# Hypoxia versus normoxia in human primary proximal tubular epithelial cells

Proximal tubular epithelial cells were isolated from normal human renal cortex obtained at nephrectomy, sorted for aquaporin-1 and cultured. After a day in serum-free medium, they were kept at 1% oxygen or at 20% oxygen for 24 hours. Low oxygen stabilises the hypoxia-inducible factors (HIFs), which switch on genes for glucose uptake, glycolysis and adaptation to stress. Tubular hypoxia is thought to drive fibrosis in chronic kidney disease.

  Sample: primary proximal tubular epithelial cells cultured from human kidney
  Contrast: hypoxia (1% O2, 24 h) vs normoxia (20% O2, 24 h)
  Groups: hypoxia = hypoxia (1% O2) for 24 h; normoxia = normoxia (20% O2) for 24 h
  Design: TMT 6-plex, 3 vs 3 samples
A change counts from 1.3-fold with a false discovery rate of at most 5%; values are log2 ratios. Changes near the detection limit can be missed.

Of 6354 proteins tested, 75 were higher and 99 lower in “hypoxia” than in “normoxia”.

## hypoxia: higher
Symbol	Accession	Description	Log2 ratio	Consistent replicates
PLIN2	Q99541	Perilipin-2	+1.0	3/3
TPM1	P09493	Tropomyosin alpha-1 chain	+0.9	3/3
HMGB2	P26583	High mobility group protein B2	+0.8	3/3
CKB	P12277	Creatine kinase B-type	+0.8	3/3
ZNF395	Q9H8N7	Zinc finger protein 395	+0.8	3/3
NDRG1	Q92597	Protein NDRG1	+0.7	3/3
GRPEL2	Q8TAA5	GrpE protein homolog 2, mitochondrial	+0.7	3/3
HBP1	O60381	HMG box-containing protein 1	+0.7	3/3
HMGB3	O15347	High mobility group protein B3	+0.7	3/3
FADS3	Q9Y5Q0	Fatty acid desaturase 3	+0.7	3/3
BHLHE41	Q9C0J9	Class E basic helix-loop-helix protein 41	+0.7	3/3
LOX	P28300	Protein-lysine 6-oxidase	+0.6	3/3
TRMT1L	Q7Z2T5	tRNA (guanine(27)-N(2))-dimethyltransferase	+0.6	3/3
SLC2A3	P11169	Solute carrier family 2, facilitated glucose transporter member 3	+0.6	3/3
SLC2A1	P11166	Solute carrier family 2, facilitated glucose transporter member 1	+0.6	3/3
TPM2	Q5TCU3	Tropomyosin beta chain	+0.6	3/3
SPTBN1	Q01082	Spectrin beta chain, non-erythrocytic 1	+0.6	3/3
IGFBP3	P17936	Insulin-like growth factor-binding protein 3	+0.6	3/3
BHLHE40	O14503	Class E basic helix-loop-helix protein 40	+0.6	3/3
DDHD2	O94830	Triacylglycerol hydrolase DDHD2	+0.6	3/3
SPTAN1	Q13813	Spectrin alpha chain, non-erythrocytic 1	+0.6	3/3
MGLL	Q99685	Monoglyceride lipase	+0.5	3/3
CRYBG1	Q9Y4K1	Beta/gamma crystallin domain-containing protein 1	+0.5	3/3
FBXO17	Q96EF6	F-box only protein 17	+0.5	3/3
MUC1	P15941	Mucin-1	+0.5	3/3
FOXO3	O43524	Forkhead box protein O3	+0.5	3/3
PLXNB3	Q9ULL4	Plexin-B3	+0.5	3/3
HMGB1	P09429	High mobility group protein B1	+0.5	3/3
FZD1	Q9UP38	Frizzled-1	+0.5	3/3
IRF9	Q00978	Interferon regulatory factor 9	+0.5	3/3
CDK18	Q07002	Cyclin-dependent kinase 18	+0.5	3/3
RBPJ	Q06330	Recombining binding protein suppressor of hairless	+0.5	3/3
RIPK4	P57078	Receptor-interacting serine/threonine-protein kinase 4	+0.5	3/3
HK2	P52789	Hexokinase-2	+0.5	3/3
KRT18	P05783	Keratin, type I cytoskeletal 18	+0.5	3/3
METTL17	Q9H7H0	Ribosome assembly protein METTL17, mitochondrial	+0.5	3/3
TCAF2	A6NFQ2	TRPM8 channel-associated factor 2	+0.5	3/3
TPD52L2	O43399	Tumor protein D54	+0.5	3/3
MYO5B	Q9ULV0	Unconventional myosin-Vb	+0.5	3/3
FAM13A	O94988	Protein FAM13A	+0.5	3/3
ERI1	Q8IV48	3'-5' exoribonuclease 1	+0.5	3/3
TRPT1	Q86TN4	tRNA 2'-phosphotransferase 1	+0.5	3/3
QKI	Q96PU8	KH domain-containing RNA-binding protein QKI	+0.4	3/3
TRIM33	Q9UPN9	E3 ubiquitin-protein ligase TRIM33	+0.4	3/3
METAP2	P50579	Methionine aminopeptidase 2	+0.4	3/3
DDX55	Q8NHQ9	ATP-dependent RNA helicase DDX55	+0.4	3/3
DHRS13	Q6UX07	Dehydrogenase/reductase SDR family member 13	+0.4	3/3
MYO9B	M0R0P8	Unconventional myosin-IXb	+0.4	3/3
CPA4	Q9UI42	Carboxypeptidase A4	+0.4	3/3
MYO1C	O00159	Unconventional myosin-Ic	+0.4	3/3
RAB20	Q9NX57	Ras-related protein Rab-20	+0.4	3/3
NFIA	Q12857	Nuclear factor 1 A-type	+0.4	3/3
PIAS1	O75925	E3 SUMO-protein ligase PIAS1	+0.4	3/3
ANGPTL4	Q9BY76	Angiopoietin-related protein 4	+0.4	3/3
ACTC1	P68032	Actin, alpha cardiac muscle 1	+0.4	3/3
PEAR1	Q5VY43	Platelet endothelial aggregation receptor 1	+0.4	3/3
ALKBH5	Q6P6C2	RNA demethylase ALKBH5	+0.4	3/3
SAMHD1	Q9Y3Z3	Deoxynucleoside triphosphate triphosphohydrolase SAMHD1	+0.4	3/3
POTEJ	P0CG39	POTE ankyrin domain family member J	+0.4	3/3
ACTB	P60709	Actin, cytoplasmic 1	+0.4	3/3
NAGS	Q8N159	N-acetylglutamate synthase, mitochondrial	+0.4	3/3
TOX4	O94842	TOX high mobility group box family member 4	+0.4	3/3
RPS2	P15880	Small ribosomal subunit protein uS5	+0.4	3/3
FAM169A	Q9Y6X4	Soluble lamin-associated protein of 75 kDa	+0.4	3/3
GABPA	Q06546	GA-binding protein alpha chain	+0.4	3/3
FARSB	Q9NSD9	Phenylalanine--tRNA ligase beta subunit	+0.4	3/3
ERO1A	Q96HE7	ERO1-like protein alpha	+0.4	3/3
PTGER2	P43116	Prostaglandin E2 receptor EP2 subtype	+0.4	3/3
CACUL1	Q86Y37	CDK2-associated and cullin domain-containing protein 1	+0.4	3/3
BNIP3	Q12983	BCL2/adenovirus E1B 19 kDa protein-interacting protein 3	+0.4	3/3
SLFN11	Q7Z7L1	Schlafen family member 11	+0.4	3/3
KDM3B	Q7LBC6	Lysine-specific demethylase 3B	+0.4	3/3
PDK1	Q15118	[Pyruvate dehydrogenase (acetyl-transferring)] kinase isozyme 1, mitochondrial	+0.4	3/3
MYO1B	O43795	Unconventional myosin-Ib	+0.4	3/3
ACTBL2	Q562R1	Beta-actin-like protein 2	+0.4	3/3

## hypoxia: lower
Symbol	Accession	Description	Log2 ratio	Consistent replicates
HMGCR	P04035	3-hydroxy-3-methylglutaryl-coenzyme A reductase	-1.0	3/3
COL4A1	P02462	Collagen alpha-1(IV) chain	-0.9	3/3
HMGN1	P05114	Non-histone chromosomal protein HMG-14	-0.8	3/3
BRPF3	Q9ULD4	Bromodomain and PHD finger-containing protein 3	-0.8	3/3
CBX5	P45973	Chromobox protein homolog 5	-0.8	3/3
BRD3	Q15059	Bromodomain-containing protein 3	-0.7	3/3
PARN	O95453	Poly(A)-specific ribonuclease PARN	-0.7	3/3
NGRN	Q9NPE2	Neugrin	-0.7	3/3
NOP53	Q9NZM5	Ribosome biogenesis protein NOP53	-0.7	3/3
FIP1L1	Q6UN15	Pre-mRNA 3'-end-processing factor FIP1	-0.7	3/3
COL1A1	P02452	Collagen alpha-1(I) chain	-0.7	3/3
BRD4	O60885	Bromodomain-containing protein 4	-0.6	3/3
NOLC1	Q14978	Nucleolar and coiled-body phosphoprotein 1	-0.6	3/3
PHRF1	Q9P1Y6	PHD and RING finger domain-containing protein 1	-0.6	3/3
RBM10	P98175	RNA-binding protein 10	-0.6	3/3
SERF2	P84101	Small EDRK-rich factor 2	-0.6	3/3
B4GALT5	O43286	Beta-1,4-galactosyltransferase 5	-0.6	3/3
ZC3H13	Q5T200	Zinc finger CCCH domain-containing protein 13	-0.6	3/3
MOSPD1	Q9UJG1	Motile sperm domain-containing protein 1	-0.6	3/3
ACTN4	O43707	Alpha-actinin-4	-0.6	3/3
H0YHG0	H0YHG0	DnaJ homolog subfamily C member 14	-0.6	3/3
MICA	Q29983	MHC class I polypeptide-related sequence A	-0.5	3/3
FYTTD1	Q96QD9	UAP56-interacting factor	-0.5	3/3
TXNL4A	P83876	Thioredoxin-like protein 4A	-0.5	3/3
TIMM17A	Q99595	Mitochondrial import inner membrane translocase subunit Tim17-A	-0.5	3/3
NUCKS1	Q9H1E3	Nuclear ubiquitous casein and cyclin-dependent kinase substrate 1	-0.5	3/3
BCLAF1	Q9NYF8	Bcl-2-associated transcription factor 1	-0.5	3/3
HOXD10	P28358	Homeobox protein Hox-D10	-0.5	3/3
ESF1	Q9H501	ESF1 homolog	-0.5	3/3
PHF2	O75151	Lysine-specific demethylase PHF2	-0.5	3/3
PDLIM1	O00151	PDZ and LIM domain protein 1	-0.5	3/3
SLC20A1	Q8WUM9	Sodium-dependent phosphate transporter 1	-0.5	3/3
ZC3H11A	O75152	Zinc finger CCCH domain-containing protein 11A	-0.5	3/3
BANP	Q8N9N5	Protein BANP	-0.5	3/3
GRSF1	Q12849	G-rich sequence factor 1	-0.5	3/3
THRAP3	Q9Y2W1	Thyroid hormone receptor-associated protein 3	-0.5	3/3
PQBP1	O60828	Polyglutamine-binding protein 1	-0.5	3/3
HMGN4	O00479	High mobility group nucleosome-binding domain-containing protein 4	-0.5	3/3
CCAR1	Q8IX12	Cell division cycle and apoptosis regulator protein 1	-0.5	3/3
PRRC2C	Q9Y520	Protein PRRC2C	-0.5	3/3
RPUSD4	Q96CM3	Pseudouridylate synthase RPUSD4, mitochondrial	-0.5	3/3
IFNGR1	P15260	Interferon gamma receptor 1	-0.5	3/3
VIRMA	Q69YN4	Protein virilizer homolog	-0.5	3/3
MEN1	O00255	Menin	-0.5	3/3
MTFR1	Q15390	Mitochondrial fission regulator 1	-0.5	3/3
ATF6	P18850	Cyclic AMP-dependent transcription factor ATF-6 alpha	-0.5	3/3
WTAP	Q15007	Pre-mRNA-splicing regulator WTAP	-0.5	3/3
SCAF11	Q99590	Protein SCAF11	-0.5	3/3
C19orf53	Q9UNZ5	Leydig cell tumor 10 kDa protein homolog	-0.5	3/3
WWP2	O00308	NEDD4-like E3 ubiquitin-protein ligase WWP2	-0.5	3/3
CAMK2D	E9PF82	Calcium/calmodulin-dependent protein kinase type II subunit delta	-0.5	3/3
CDK12	Q9NYV4	Cyclin-dependent kinase 12	-0.5	3/3
DDX56	Q9NY93	Probable ATP-dependent RNA helicase DDX56	-0.5	3/3
RRP15	Q9Y3B9	RRP15-like protein	-0.5	3/3
GATAD2A	Q86YP4	Transcriptional repressor p66-alpha	-0.5	3/3
KDM2A	Q9Y2K7	Lysine-specific demethylase 2A	-0.5	3/3
SLC20A2	Q08357	Sodium-dependent phosphate transporter 2	-0.5	3/3
RPRD2	Q5VT52	Regulation of nuclear pre-mRNA domain-containing protein 2	-0.5	3/3
SECTM1	Q8WVN6	Secreted and transmembrane protein 1	-0.4	3/3
PPP1R9B	Q96SB3	Neurabin-2	-0.4	3/3
HMGN2	P05204	Non-histone chromosomal protein HMG-17	-0.4	3/3
WIZ	O95785	Protein Wiz	-0.4	3/3
ACTN1	P12814	Alpha-actinin-1	-0.4	3/3
NOSIP	Q9Y314	Nitric oxide synthase-interacting protein	-0.4	3/3
UFC1	Q9Y3C8	Ubiquitin-fold modifier-conjugating enzyme 1	-0.4	3/3
BRD2	P25440	Bromodomain-containing protein 2	-0.4	3/3
ERFE	Q4G0M1	Erythroferrone	-0.4	3/3
CBX1	P83916	Chromobox protein homolog 1	-0.4	3/3
NSA2	O95478	Ribosome biogenesis protein NSA2 homolog	-0.4	3/3
EXT1	Q16394	Exostosin-1	-0.4	3/3
ABHD2	P08910	Monoacylglycerol lipase ABHD2	-0.4	3/3
DDX54	Q8TDD1	ATP-dependent RNA helicase DDX54	-0.4	3/3
NACAD	O15069	NAC-alpha domain-containing protein 1	-0.4	3/3
TIMM8B	G3XAN8	Mitochondrial import inner membrane translocase subunit Tim8 B	-0.4	3/3
SRFBP1	Q8NEF9	Serum response factor-binding protein 1	-0.4	3/3
CPNE7	Q9UBL6	Copine-7	-0.4	3/3
PRPF38B	Q5VTL8	Pre-mRNA-splicing factor 38B	-0.4	3/3
SORBS2	O94875	Sorbin and SH3 domain-containing protein 2	-0.4	3/3
CCN1	O00622	CCN family member 1	-0.4	3/3
ZNF184	Q99676	Zinc finger protein 184	-0.4	3/3
ACTN2	P35609	Alpha-actinin-2	-0.4	3/3
PPP1R14B	Q96C90	Protein phosphatase 1 regulatory subunit 14B	-0.4	3/3
NPM1	P06748	Nucleophosmin	-0.4	3/3
TRIR	Q9BQ61	Telomerase RNA component interacting RNase	-0.4	3/3
EIF4B	E7EX17	Eukaryotic translation initiation factor 4B	-0.4	3/3
C5orf24	Q7Z6I8	UPF0461 protein C5orf24	-0.4	3/3
ING4	Q9UNL4	Inhibitor of growth protein 4	-0.4	3/3
LENG8	Q96PV6	Leukocyte receptor cluster member 8	-0.4	3/3
PPHLN1	F8W0Q9	Periphilin-1	-0.4	3/3
CLK2	P49760	Dual specificity protein kinase CLK2	-0.4	3/3
POLR2C	P19387	DNA-directed RNA polymerase II subunit RPB3	-0.4	3/3
ITCH	Q96J02	E3 ubiquitin-protein ligase Itchy homolog	-0.4	3/3
SLC7A11	Q9UPY5	Cystine/glutamate transporter	-0.4	3/3
COL1A2	P08123	Collagen alpha-2(I) chain	-0.4	3/3
WWP1	Q9H0M0	NEDD4-like E3 ubiquitin-protein ligase WWP1	-0.4	3/3
MAGED1	Q9Y5V3	Melanoma-associated antigen D1	-0.4	3/3
KLF16	Q9BXK1	Krueppel-like factor 16	-0.4	3/3
MKI67	P46013	Proliferation marker protein Ki-67	-0.4	3/3
TTC14	Q96N46	Tetratricopeptide repeat protein 14	-0.4	3/3

Classic HIF targets rise under low oxygen: the glucose transporters SLC2A1 and SLC2A3, NDRG1, the transcription repressors BHLHE40 and BHLHE41, perilipin-2 and the collagen cross-linking enzyme LOX. HMG-CoA reductase, the rate-limiting enzyme of cholesterol synthesis, falls, as do collagens IV and I and several chromatin readers such as BRD3, BRD4 and CBX5. The changes are modest in size.